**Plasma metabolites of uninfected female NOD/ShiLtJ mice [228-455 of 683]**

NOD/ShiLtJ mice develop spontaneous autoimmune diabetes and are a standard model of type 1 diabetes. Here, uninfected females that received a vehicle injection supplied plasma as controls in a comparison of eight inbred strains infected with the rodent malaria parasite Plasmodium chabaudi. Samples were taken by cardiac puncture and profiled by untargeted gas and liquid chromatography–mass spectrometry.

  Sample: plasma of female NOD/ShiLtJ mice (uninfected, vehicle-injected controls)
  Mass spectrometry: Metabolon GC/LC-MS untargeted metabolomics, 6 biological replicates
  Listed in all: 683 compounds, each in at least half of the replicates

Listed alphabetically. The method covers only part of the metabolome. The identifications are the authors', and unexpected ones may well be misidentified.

DG 16:0_18:1 (tentative); DG 16:0_18:2 (tentative); DG 16:0_18:3 (tentative); DG 16:0_20:4 (tentative); DG 16:1_18:2 (tentative); DG 16:1_18:2 or DG 16:0_18:3 (tentative); DG 16:1_20:4 (tentative); DG 18:0/20:4 (tentative); DG 18:0_18:2 (tentative); DG 18:1_18:1 (tentative); DG 18:1_18:2; DG 18:1_20:4 (tentative); DG 18:2_18:2 (tentative); DG 18:2_18:3 (tentative); DG 18:2_20:4 (tentative); DG 18:2_22:6 (tentative); DHA; Dihydrobiopterin; Dihydrocaffeic acid sulfate; Dihydroferulic acid; Dihydroferulic acid sulfate; Dihydroorotic acid; Dimethyl sulfone; Dimethylglycine; Docosanedioic acid; Dodecanedioic acid.
Ectoine; Eicosanedioic acid; EPA; Equol glucuronide; Equol sulfate; Ergothioneine; Erythritol; Erythronic acid (tentative); Ethyl glucuronide; Ethylmalonic acid; FA 10:0; FA 10:1 (tentative); FA 11:1; FA 12:0; FA 12:2 (tentative); FA 14:1; FA 14:2 (tentative); FA 16:1;DC (tentative); FA 16:2; FA 17:0; FA 17:1; FA 18:3; FA 19:0; FA 19:1; FA 20:0; FA 20:1.
FA 20:2; FA 20:3; FA 22:1; FA 22:2; FA 22:3; FA 22:3 (tentative); FA 22:4; FA 22:5; FA 24:6; FA 6:0; FA 7:1;DC (tentative); FA 8:0; FAD; Ferulic acid; Ferulic acid 4-sulfate; Formiminoglutamic acid; Fructose; Fumaric acid; Galactonic acid; gamma-Glutamylalanine; gamma-Glutamylcitrulline (tentative); gamma-Glutamylglutamic acid; gamma-Glutamylglutamine; gamma-Glutamylglycine; gamma-Glutamylhistidine; gamma-Glutamylisoleucine (tentative).
gamma-Glutamylleucine; gamma-Glutamyllysine; gamma-Glutamylmethionine; gamma-Glutamylphenylalanine; gamma-Glutamylthreonine; gamma-Glutamyltryptophan; gamma-Glutamyltyrosine; gamma-Glutamylvaline; gamma-Tocopherol or beta-Tocopherol; Genistein; Genistein glucuronide (tentative); Genistein sulfate (tentative); Gentisic acid; Gluconic acid; Glucose; Glucuronic acid; Glutamic acid; Glutamine; Glutaric acid; Glutathione disulfide; Glyceric acid; Glycerol; Glycerol 3-phosphate; Glycerophosphocholine; Glycerophosphoethanolamine; Glycerophosphoglycerol.
Glycine; Glycitein sulfate; Glycolic acid; Guaiacol sulfate; Guanidoacetic acid; Guanosine; Gulonic acid (tentative); Heme; Hercynine (tentative); Hexadecanedioic acid; Hexanoylglycine; HexCer 18:1;O2/16:0; HexCer 18:1;O2/18:0; HexCer 18:1;O2/24:1 (tentative); HexCer 38:1;O2 (tentative); HexCer 41:2;O2 (tentative); Hippuric acid; Histamine; Histidine; Homoarginine; Homocitrulline; Homostachydrine (tentative); Homovanillic acid sulfate; Hydantoin-5-propionic acid; Hydroquinone sulfate; Hydroxyasparagine (tentative).
Hypotaurine; Imidazoleacetic acid; Imidazolelactic acid; Imidazolepropionic acid; Iminodiacetic acid; IMP; Indole-3-carboxaldehyde; Indole-3-carboxylic acid; Indoleacetic acid; Indoleacetylcarnitine (tentative); Indoleacetylglycine; Indoleacrylic acid; Indolelactic acid; Indolepropionic acid; Indolepropionylglycine; Indoxyl sulfate; Inosine; Isocaproylglycine; Isocitric lactone; Isoleucine; Isovaleric acid; Isovalerylglycine; Kynurenic acid; Kynurenine; LacCer 18:1;O2/16:0; Lactic acid.
Leucine; Linoleic acid; Linoleoyl ethanolamide; LPC 16:0; LPC 16:0 (tentative); LPC 16:1 (tentative); LPC 18:0; LPC 18:1; LPC 18:2; LPC 18:3 (tentative); LPC 20:4 (tentative); LPC 24:0; LPC P-16:0 (tentative); LPE 16:0; LPE 18:0; LPE 18:0 (tentative); LPE 18:1; LPE 18:2 (tentative); LPE 20:4 (tentative); LPE P-16:0 (tentative); LPE P-18:0 (tentative); LPE P-18:1 (tentative); LPG 16:0 (tentative); LPG 18:2 (tentative); LPI 16:0; LPI 18:0.
LPI 18:1; LPI 18:2 (tentative); LPI 20:4 (tentative); Lysine; Malic acid; Malonic acid; Mannitol or Sorbitol; Mannose; Methionine; Methionine sulfone; Methionine sulfoxide; Methyl glucopyranoside; Methyl indole-3-acetate; Methylmalonic acid; Methylsuccinic acid; MG 14:0; MG 16:0; MG 16:1 (tentative); MG 17:1 (tentative); MG 18:1; MG 18:2; MG 18:3; MG 20:2; MG 20:2 (tentative); MG 20:3; MG 20:4.
MG 22:6; MG 22:6 (tentative); myo-Inositol; Myristic acid; N,N,N-Trimethyl-5-aminovaleric acid; N,N,N-Trimethyl-alanylproline betaine; N-Acetyl-1-methylhistidine (tentative); N-Acetyl-2-aminooctanoic acid (tentative); N-Acetyl-3-methylhistidine (tentative); N-Acetyl-beta-alanine; N-Acetylalanine; N-Acetylarginine; N-Acetylasparagine; N-Acetylaspartic acid; N-Acetylaspartylglutamic acid; N-Acetylcitrulline; N-Acetylglucosamine or N-Acetylgalactosamine; N-Acetylglutamic acid; N-Acetylglutamine; N-Acetylglycine.